## ZEAMMB73_Zm00001d053572 RNA-binding (RRM/RBD/RNP motifs) family protein, Zea mays

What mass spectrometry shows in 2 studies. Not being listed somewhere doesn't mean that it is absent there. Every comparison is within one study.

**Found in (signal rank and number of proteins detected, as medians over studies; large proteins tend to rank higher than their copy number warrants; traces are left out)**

* root [rank 1900 of 5200 (1 study)]

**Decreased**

* water stress vs well-watered — leaves of drought-sensitive popcorn inbred line L61 (Zea mays var. everta) — 1.8x (n=3)
* water stress vs well-watered — leaves of drought-tolerant popcorn inbred line L71 (Zea mays var. everta) — quantified only in tolerant irrigated (n=3)